# SLF1 SMC5-SMC6 complex localization factor protein 1 in Homo sapiens

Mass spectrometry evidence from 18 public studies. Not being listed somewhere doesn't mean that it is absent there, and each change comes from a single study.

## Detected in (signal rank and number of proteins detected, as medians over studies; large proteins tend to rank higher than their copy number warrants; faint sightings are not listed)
  HaCaT cells | no. 3600 of 8100 (2 studies, 2800 to 4400)
  A549 cells (Homo sapiens with Influenza B virus) | no. 3200 of 5300 (1 study)
  SH-SY5Y cells | no. 5000 of 9500 (2 studies, 4200 to 5900)
  SNU-C5 cells (Homo sapiens with Escherichia coli) | no. 5300 of 9100 (1 study)
  SNU-C5 cells | no. 4900 of 8000 (1 study)
  HaCaT cells (Homo sapiens with Human alphaherpesvirus 1) | no. 4600 of 6600 (1 study)
  D283 Med cells | no. 5700 of 9600 (1 study)
  1321N1 cells | no. 6700 of 11000 (1 study)
  embryoid bodies | no. 6300 of 9500 (1 study)
  induced pluripotent stem cells | no. 6600 of 9600 (1 study)

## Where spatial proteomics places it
  nucleus | NCI-H2009 cells, NCI-H727 cells

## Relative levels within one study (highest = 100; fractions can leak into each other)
  LCC2 cells 100, SK-BR-3 cells 90, MCF7 cells 89, HCC1937 cells 87, down to BT-549 cells 54

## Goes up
  chronic heat stress 39 °C for 1 day vs 37 °C, Hsp90α knockout [human HEK293T cells]: 1.8× (n=3)
  chronic heat stress 39 °C for 4 days vs 37 °C, Hsp90α knockout [human HEK293T cells]: 2.3× (n=3)

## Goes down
  narciclasine (24 h) vs DMSO [human HMC3 microglial cells]: 3.7× (n=3)
  RSL3 vs vehicle (DMSO) [human HT-1080 fibrosarcoma cells]: 1.4× (n=3)
  day 10 of neuronal differentiation vs undifferentiated iPSCs [human KOLF2.1J iPSCs differentiated into neurons in culture]: 2.4× (n=5)
  day 21 of neuronal differentiation vs undifferentiated iPSCs [human KOLF2.1J iPSCs differentiated into neurons in culture]: 6.6× (n=5)
  RMC-7977 (24 h) vs DMSO [human PANC-1 pancreatic cancer cells]: 2× (n=3)
  5 uM brequinar (7 days) vs DMSO [human PaTu-8902 pancreatic cancer cells]: 1.4× (n=3)
  day 3 vs day 0 of neuronal induction, 2D culture [human ReNcell neural stem cells differentiated into neurons]: 1.7× (n=2)
  day 8 vs day 0 of neuronal induction, 2D culture [human ReNcell neural stem cells differentiated into neurons]: 1.5× (n=2)
  day 18 vs day 0 of neuronal induction, 2D culture [human ReNcell neural stem cells differentiated into neurons]: 1.7× (n=2)
  2% DMSO vs N2B27 medium without DMSO [human naive pluripotent stem cells differentiated in 2D culture toward trophectoderm]: 1.6×